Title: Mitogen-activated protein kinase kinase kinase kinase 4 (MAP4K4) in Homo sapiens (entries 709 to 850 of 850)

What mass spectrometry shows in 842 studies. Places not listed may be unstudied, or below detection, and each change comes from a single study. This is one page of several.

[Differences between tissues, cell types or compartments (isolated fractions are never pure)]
Homo sapiens; hepatic stellate cells vs hepatocytes: 29× higher (n=3)
Homo sapiens; HepG2 cells vs PH5CH hepatocytes: 2.5× higher (n=3)
Homo sapiens; HLE cells vs PH5CH hepatocytes: 1.7× lower (n=3)
Homo sapiens; HT-29 cells vs iPSCs: 4.1× lower (n=3)
Homo sapiens; HUVECs vs iPSCs: 2.4× higher (n=3)
Homo sapiens; hiPS cells vs HEK293 cells, both carrying inducible KRAB-dCas9: 2.2× higher (n=3)
Homo sapiens iPSC-derived cortical neurons; neurites vs somata, wild-type ZNF804A: 1.5× higher (n=5)
extracellular vesicles from conditioned medium of human Jurkat cells; 30,000 g pellet vs 10,000 g pellet: 1.8× higher (n=3)
extracellular vesicles from conditioned medium of human Jurkat cells; 100,000 g pellet vs 10,000 g pellet: 5× higher (n=3)
Homo sapiens; liver sinusoidal endothelial cells vs hepatocytes: 28× higher (n=3)
extracellular vesicles from human MDA-MB-231 breast cancer cells; MoVes vs small EVs: 2.4× lower (n=3)
Homo sapiens; hSYN1::dTomato+ neurons vs SOX2::EGFP+ progenitors at day 40: 1.9× higher (n=3)
Homo sapiens; RKO cells vs iPSCs: 2.2× lower (n=3)
Homo sapiens; fibroblast-like synoviocytes vs mesenchymal stromal cells: 1.9× higher (n=5)
Homo sapiens trophectoderm stem cells; extracellular vesicles vs whole cell lysate: 14× higher (n=6)

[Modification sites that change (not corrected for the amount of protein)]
S324 phosphorylation (O95819): differentiated human SGBS adipocytes at day 12; 2 µM rosiglitazone vs solvent control: 4.5× higher (n=4)
S326 phosphorylation (O95819): differentiated human SGBS adipocytes at day 12; 2 µM rosiglitazone vs solvent control: 4.5× higher (n=4)
S5 phosphorylation (O95819): human RPE-1 retinal pigment epithelial cells; DYRK1A(WT)-SFB overexpression vs parental: 2.1× lower (n=4)
S5 phosphorylation (O95819): human RPE-1 retinal pigment epithelial cells; kinase-dead DYRK1A(K188R)-SFB vs wild-type DYRK1A-SFB overexpression: 2.1× higher (n=4)
S523 phosphorylation (O95819): human cardiac myocytes (HCM) in culture; 10% serum (10 min) vs untreated: 2.7× lower (n=4)
S523 phosphorylation (O95819): human ML-1 cells; 10% serum (10 min) vs untreated: 9.7× lower (n=4)
S536 phosphorylation (O95819): human DLD-1 cells; 10% serum (10 min) vs untreated: 22× higher (n=4)
S550 phosphorylation (O95819): human BL-2 Burkitt lymphoma cells; 30 min anti-IgM stimulation vs unstimulated, both with DMSO solvent: 2.3× higher (n=2)
S550 phosphorylation (O95819): human D425 medulloblastoma cells; Prostetin (250 nM, 1 h) vs DMSO, both stimulated with bFGF: 1.8× higher (n=3)
S580 phosphorylation (O95819): human BL-2 Burkitt lymphoma cells; 30 min anti-IgM stimulation vs unstimulated, both with DMSO solvent: 1.3× lower (n=2)
S580 phosphorylation (O95819): human NCI-H358 lung cancer cells; MRTX1257 (24 h) vs DMSO: 1.4× lower (n=4)
S580 phosphorylation (O95819): human NCI-H358 lung cancer cells; MRTX1257 (72 h) vs DMSO: 1.5× lower (n=4)
S580 phosphorylation (O95819): human OVCAR5 ovarian cancer cells; cisplatin for 24 h vs untreated, V5-CT45 cells: quantified only in CT45 cisplatin 24h (n=4)
S580 phosphorylation (O95819): human retinal pigment epithelial cells; USP7 inhibitor (4 h) vs untreated: 1.6× lower (n=2)
S580 phosphorylation (O95819): human retinal pigment epithelial cells; okadaic acid vs untreated: 1.6× lower (n=3)
S580 phosphorylation (O95819): human SW837 colorectal cancer cells; MRTX1257 (72 h) vs DMSO: 1.3× lower (n=4)
S602 phosphorylation (O95819): human cardiac myocytes (HCM) in culture; 10% serum (10 min) vs untreated: 2.1× higher (n=4)
S602 phosphorylation (O95819): human ML-1 cells; 10% serum (10 min) vs untreated: 6.6× higher (n=4)
S602 phosphorylation (O95819): human OVCAR5 ovarian cancer cells; cisplatin for 24 h vs untreated, V5 control cells: 2.2× higher (n=4)
S629 phosphorylation (O95819): human foreskin fibroblast HFF-1 cells; monkeypox virus infection (24 h) vs mock: 1.6× lower (n=5)
S631 phosphorylation (O95819): human NCI-H358 lung cancer cells; MRTX1257 (72 h) vs DMSO: 1.5× lower (n=4)
S631 phosphorylation (O95819): human foreskin fibroblast HFF-1 cells; monkeypox virus infection (24 h) vs mock: 1.6× lower (n=5)
S631 phosphorylation (O95819): human retinal pigment epithelial cells; okadaic acid vs untreated: 1.7× lower (n=3)
S631 phosphorylation (O95819): differentiated human SGBS adipocytes at day 12 vs human SGBS preadipocytes; differentiated adipocytes (solvent) vs preadipocytes: 2.1× lower (n=4)
S631 phosphorylation (O95819): human T24 bladder cancer cells; hypoxia and glucose deprivation vs normoxia and glucose-replete: 9.1× lower (n=3)
S635 phosphorylation (O95819): human NCI-H358 lung cancer cells; MRTX1257 (72 h) vs DMSO: 1.6× lower (n=4)
S639 phosphorylation (O95819): human BL-2 Burkitt lymphoma cells; 30 min anti-IgM stimulation vs unstimulated, both with DMSO solvent: 2.6× higher (n=2)
S639 phosphorylation (O95819): human HaCaT cells; 10% serum (10 min) vs untreated: 1.7× lower (n=4)
S639 phosphorylation (O95819): human foreskin fibroblast HFF-1 cells; monkeypox virus infection (24 h) vs mock: 1.8× lower (n=5)
S639 phosphorylation (O95819): differentiated human SGBS adipocytes at day 12; 2 µM rosiglitazone vs solvent control: 2× lower (n=4)
S639 phosphorylation (O95819): differentiated human SGBS adipocytes at day 12 vs human SGBS preadipocytes; differentiated adipocytes (solvent) vs preadipocytes: 2.3× higher (n=4)
S639 phosphorylation (O95819): human pluripotent stem cells differentiating into cerebral organoids; 4 days vs 0 min of differentiation: 1.5× lower (n=4)
S639 phosphorylation (O95819): human pluripotent stem cells differentiating into cerebral organoids; 8 days vs 0 min of differentiation: 1.4× lower (n=4)
S639 phosphorylation (O95819): human U251 glioblastoma cells; 10 µM L41 (72 h) vs untreated: 1.5× lower (n=4)
S644 phosphorylation (O95819): human BL-2 Burkitt lymphoma cells; 30 min anti-IgM stimulation vs unstimulated, both with DMSO solvent: 1.4× higher (n=2)
S649 phosphorylation (O95819): human cardiac myocytes (HCM) in culture; 10% serum (10 min) vs untreated: 2.1× lower (n=4)
S649 phosphorylation (O95819): human ML-1 cells; 10% serum (10 min) vs untreated: 6.1× lower (n=4)
S649 phosphorylation (O95819): human RPE1 epithelial cells; DYRK1B-SFB overexpression (doxycycline, 36 h) vs DYRK1B control line: 2.4× higher (n=2)
S656 phosphorylation (O95819): human BL-2 Burkitt lymphoma cells; 30 min anti-IgM stimulation vs unstimulated, both with DMSO solvent: 2.6× higher (n=2)
S656 phosphorylation (O95819): washed blood platelets from healthy adult volunteers; CRP-XL (10 µg/ml, 5 min) vs resting: 2.5× higher (n=5)
S677 phosphorylation (O95819): human HepG2 cells; 10% serum (10 min) vs untreated: 130× lower (n=4)
S677 phosphorylation (O95819): human ML-1 cells; 10% serum (10 min) vs untreated: 36× lower (n=4)
S696 phosphorylation (O95819): differentiated human SGBS adipocytes at day 12; 2 µM rosiglitazone vs solvent control: 3.3× lower (n=4)
S696 phosphorylation (O95819): differentiated human SGBS adipocytes at day 12 vs human SGBS preadipocytes; differentiated adipocytes (solvent) vs preadipocytes: 3× higher (n=4)
S698 and/or S700 phosphorylation (O95819): differentiated human SGBS adipocytes at day 12; 2 µM rosiglitazone vs solvent control: 9.1× lower (n=4)
S700 phosphorylation (O95819): human cardiac myocytes (HCM) in culture; 10% serum (10 min) vs untreated: 1.7× lower (n=4)
S710 phosphorylation (O95819): human retinal pigment epithelial cells; USP7 inhibitor (2 h) vs untreated: 1.5× higher (n=3)
S710 phosphorylation (O95819): human retinal pigment epithelial cells; USP7 inhibitor (4 h) vs untreated: 1.6× higher (n=2)
S710 phosphorylation (O95819): human retinal pigment epithelial cells; okadaic acid vs untreated: 1.6× higher (n=3)
S715 phosphorylation (O95819): human BL-2 Burkitt lymphoma cells; 30 min anti-IgM stimulation vs unstimulated, both with DMSO solvent: 2.3× lower (n=2)
S715 phosphorylation (O95819): washed blood platelets from healthy adult volunteers; CRP-XL (10 µg/ml, 5 min) vs resting: 3.1× lower (n=5)
S715 phosphorylation (O95819): human HCT116 cells; Salmonella infection (30 min) vs uninfected: 3.1× lower (n=3)
S715 phosphorylation (O95819): human OVCAR5 ovarian cancer cells; cisplatin for 24 h vs untreated, V5-CT45 cells: quantified only in CT45 cisplatin 24h (n=4)
S715 phosphorylation (O95819): human retinal pigment epithelial cells; okadaic acid vs untreated: 1.5× higher (n=3)
S715 phosphorylation (O95819): human RPE-1 retinal pigment epithelial cells; DYRK1A(WT)-SFB overexpression vs parental: 1.9× lower (n=4)
S715 phosphorylation (O95819): human pluripotent stem cells differentiating into cerebral organoids; 4 days vs 0 min of differentiation: 1.7× lower (n=4)
S715 phosphorylation (O95819): human pluripotent stem cells differentiating into cerebral organoids; 8 days vs 0 min of differentiation: 1.6× lower (n=4)
S717 phosphorylation (O95819): human BL-2 Burkitt lymphoma cells; 30 min anti-IgM stimulation vs unstimulated, both with DMSO solvent: 1.3× lower (n=2)
S717 phosphorylation (O95819): human pluripotent stem cells differentiating into cerebral organoids; 4 days vs 0 min of differentiation: 2× lower (n=4)
S717 phosphorylation (O95819): human pluripotent stem cells differentiating into cerebral organoids; 8 days vs 0 min of differentiation: 1.7× lower (n=4)
S800 phosphorylation (O95819): human ML-1 cells; 10% serum (10 min) vs untreated: 1.8× lower (n=4)
S800 phosphorylation (O95819): human RPE1 epithelial cells; DYRK1B-SFB overexpression (doxycycline, 36 h) vs DYRK1B control line: 1.7× higher (n=2)
S800 phosphorylation (O95819): human U251 glioblastoma cells; 10 µM L41 (72 h) vs untreated: 1.7× lower (n=4)
S801 phosphorylation (O95819): human cardiac myocytes (HCM) in culture; 10% serum (10 min) vs untreated: 45× higher (n=4)
S805 phosphorylation (O95819): human 5637 bladder cancer cells; hypoxia and glucose deprivation vs normoxia and glucose-replete: 3.9× lower (n=3)
S805 phosphorylation (O95819): FACS-sorted erythroid cells from in vitro differentiation of human CD34+ hematopoietic stem and progenitor cells; orthochromatic stage vs polychromatophilic stage: 3.3× lower (n=4)
S805 phosphorylation (O95819): human HaCaT cells; 10% serum (10 min) vs untreated: 1.9× higher (n=4)
S805 phosphorylation (O95819): human retinal pigment epithelial cells; USP7 inhibitor (2 h) vs untreated: 2.5× lower (n=3)
S805 phosphorylation (O95819): human retinal pigment epithelial cells; USP7 inhibitor (4 h) vs untreated: 2.8× lower (n=2)
S805 phosphorylation (O95819): human retinal pigment epithelial cells; okadaic acid vs untreated: 1.4× lower (n=3)
S811 phosphorylation (O95819): human A549 cells; HBSS starvation (1 h) vs fed DMEM: 1.8× lower (n=6)
S830 phosphorylation (O95819): human cardiac myocytes (HCM) in culture; 10% serum (10 min) vs untreated: 1.6× lower (n=4)
S830 phosphorylation (O95819): human ML-1 cells; 10% serum (10 min) vs untreated: 4.1× lower (n=4)
S842 phosphorylation (O95819): human BL-2 Burkitt lymphoma cells; 30 min anti-IgM stimulation vs unstimulated, both with DMSO solvent: 1.7× lower (n=2)
S842 phosphorylation (O95819): washed blood platelets from healthy adult volunteers; CRP-XL (10 µg/ml, 5 min) vs resting: 2.2× lower (n=5)
S842 phosphorylation (O95819): human cardiac myocytes (HCM) in culture; 10% serum (10 min) vs untreated: 1.7× lower (n=4)
S842 phosphorylation (O95819): human DLD-1 cells; 10% serum (10 min) vs untreated: 2.5× lower (n=4)
S842 phosphorylation (O95819): human U251 glioblastoma cells; 10 µM L41 (72 h) vs untreated: 2.3× lower (n=4)
S844 phosphorylation (O95819): human PANC-1 pancreatic carcinoma cells; vvDD-IL2 vaccinia virus infection vs mock: 3.1× higher (n=4)
S845 phosphorylation (O95819): human BL-2 Burkitt lymphoma cells; 30 min anti-IgM stimulation vs unstimulated, both with DMSO solvent: 1.4× higher (n=2)
S845 phosphorylation (O95819): washed blood platelets from healthy adult volunteers; CRP-XL (10 µg/ml, 5 min) vs resting: 8.1× higher (n=5)
S845 phosphorylation (O95819): human PANC-1 pancreatic carcinoma cells; vvDD-IL2 vaccinia virus infection vs mock: 1.9× higher (n=4)
S852 phosphorylation (O95819): human BL-2 Burkitt lymphoma cells; 30 min anti-IgM stimulation vs unstimulated, both with DMSO solvent: 1.4× higher (n=2)
S852 phosphorylation (O95819): human Jurkat T cells; activation for 18 h vs unstimulated: 1.8× lower (n=3)
S855 phosphorylation (O95819): human 5637 bladder cancer cells; hypoxia and glucose deprivation vs normoxia and glucose-replete: 6.4× higher (n=3)
S855 phosphorylation (O95819): human 59M ovarian cancer cells; CT45 siRNA vs control siRNA, untreated: 2.6× higher (n=4)
S855 phosphorylation (O95819): human 59M ovarian cancer cells; CT45 siRNA vs control siRNA, carboplatin: 1.5× higher (n=4)
S855 phosphorylation (O95819): human PANC-1 pancreatic carcinoma cells; vvDD-IL2 vaccinia virus infection vs mock: 1.5× higher (n=4)
S855 phosphorylation (O95819): human pancreatic ductal adenocarcinoma cells; copanlisib plus subasumstat (24 h) vs vehicle control (24 h): 2.1× lower (n=3)
S855 phosphorylation (O95819): differentiated human SGBS adipocytes at day 12 vs human SGBS preadipocytes; differentiated adipocytes (solvent) vs preadipocytes: 11× lower (n=4)
S855 phosphorylation (O95819): human T24 bladder cancer cells; hypoxia and glucose deprivation vs normoxia and glucose-replete: 7.2× higher (n=3)
S900 phosphorylation (O95819): human BL-2 Burkitt lymphoma cells; 30 min anti-IgM stimulation vs unstimulated, both with DMSO solvent: 1.9× higher (n=2)
S900 phosphorylation (O95819): washed blood platelets from healthy adult volunteers; CRP-XL (10 µg/ml, 5 min) vs resting: 2.9× higher (n=5)
S900 phosphorylation (O95819): human cardiac myocytes (HCM) in culture; 10% serum (10 min) vs untreated: 1.5× lower (n=4)
S900 phosphorylation (O95819): human HaCaT cells; 10% serum (10 min) vs untreated: 1.7× higher (n=4)
S900 phosphorylation (O95819): human hepatocellular carcinoma cells, phosphopeptide-enriched; glucagon vs vehicle: 22× higher (n=4)
S900 phosphorylation (O95819): human Jurkat T cells; activation for 6 h vs unstimulated: 1.6× lower (n=3)
S900 phosphorylation (O95819): human Jurkat T cells; activation for 18 h vs unstimulated: 3.3× higher (n=3)
S900 phosphorylation (O95819): human ML-1 cells; 10% serum (10 min) vs untreated: 1.7× higher (n=4)
S900 phosphorylation (O95819): human retinal pigment epithelial cells; USP7 inhibitor (2 h) vs untreated: 1.6× higher (n=3)
S900 phosphorylation (O95819): human retinal pigment epithelial cells; USP7 inhibitor (4 h) vs untreated: 1.8× higher (n=2)
S900 phosphorylation (O95819): human retinal pigment epithelial cells; okadaic acid vs untreated: 2× higher (n=3)
S900 phosphorylation (O95819): differentiated human SGBS adipocytes at day 12; 2 µM rosiglitazone vs solvent control: 4.2× higher (n=4)
S900 phosphorylation (O95819): differentiated human SGBS adipocytes at day 12 vs human SGBS preadipocytes; differentiated adipocytes (solvent) vs preadipocytes: 6.2× lower (n=4)
S900 phosphorylation (O95819): human skin-derived mast cells cultured from skin; SCF (30 min) vs untreated: 1.6× higher (n=3)
S900 phosphorylation (O95819): human skin-derived mast cells cultured from foreskin tissue; SCF (30 min) vs untreated: 1.6× higher (n=3)
S900 phosphorylation (O95819): human pluripotent stem cells differentiating into cerebral organoids; 4 days vs 0 min of differentiation: 2.5× higher (n=4)
S900 phosphorylation (O95819): human pluripotent stem cells differentiating into cerebral organoids; 8 days vs 0 min of differentiation: 3.1× higher (n=4)
S900 phosphorylation (O95819): CMAS knockout THP-1 macrophages stimulated with LPS; soluble Siglec-9 glycopolypeptide vs vehicle, both with LPS for 5 min: 1.8× lower (n=3)
S900 phosphorylation (O95819): CMAS knockout THP-1 macrophages stimulated with LPS; lipid-tethered Siglec-9 glycopolypeptide vs vehicle, both with LPS for 5 min: 2× lower (n=3)
S900 phosphorylation (O95819): human U251 glioblastoma cells; 10 µM ALGERNON (72 h) vs untreated: 2× higher (n=4)
S995 phosphorylation (O95819): human cardiac myocytes (HCM) in culture; 10% serum (10 min) vs untreated: 11× lower (n=4)
T181 phosphorylation (O95819): human HaCaT cells; 10% serum (10 min) vs untreated: 1.6× higher (n=4)
T181 phosphorylation (O95819): human RPE-1 retinal pigment epithelial cells; DYRK1A(WT)-SFB overexpression vs parental: 1.9× higher (n=4)
T181 phosphorylation (O95819): human RPE-1 retinal pigment epithelial cells; kinase-dead DYRK1A(K188R)-SFB vs wild-type DYRK1A-SFB overexpression: 2.2× lower (n=4)
T319 phosphorylation (O95819): differentiated human SGBS adipocytes at day 12; 2 µM rosiglitazone vs solvent control: 4.9× higher (n=4)
T627 phosphorylation (O95819): differentiated human SGBS adipocytes at day 12 vs human SGBS preadipocytes; differentiated adipocytes (solvent) vs preadipocytes: quantified only in preadipocytes (n=4)
T828 phosphorylation (O95819): human BL-2 Burkitt lymphoma cells; 30 min anti-IgM stimulation vs unstimulated, both with DMSO solvent: 1.4× lower (n=2)
T828 phosphorylation (O95819): human PANC-1 pancreatic carcinoma cells; vvDD-IL2 vaccinia virus infection vs mock: 1.4× higher (n=4)
T834 phosphorylation (O95819): human D425 medulloblastoma cells; Prostetin (250 nM, 1 h) vs DMSO, both stimulated with bFGF: 1.5× lower (n=3)
T834 phosphorylation (O95819): differentiated human SGBS adipocytes at day 12; 2 µM rosiglitazone vs solvent control: 4.9× lower (n=4)
T834 phosphorylation (O95819): differentiated human SGBS adipocytes at day 12 vs human SGBS preadipocytes; differentiated adipocytes (solvent) vs preadipocytes: 84× higher (n=4)
T846 phosphorylation (O95819): human retinal pigment epithelial cells; okadaic acid vs untreated: 2.1× higher (n=3)
T857 phosphorylation (O95819): human BL-2 Burkitt lymphoma cells; 30 min anti-IgM stimulation vs unstimulated, both with DMSO solvent: 1.4× higher (n=2)
T874 phosphorylation (O95819): human cardiac myocytes (HCM) in culture; 10% serum (10 min) vs untreated: 96× lower (n=4)
T915 phosphorylation (O95819): human pluripotent stem cells differentiating into cerebral organoids; 4 days vs 0 min of differentiation: 1.4× lower (n=4)
T915 phosphorylation (O95819): human pluripotent stem cells differentiating into cerebral organoids; 8 days vs 0 min of differentiation: 1.4× lower (n=4)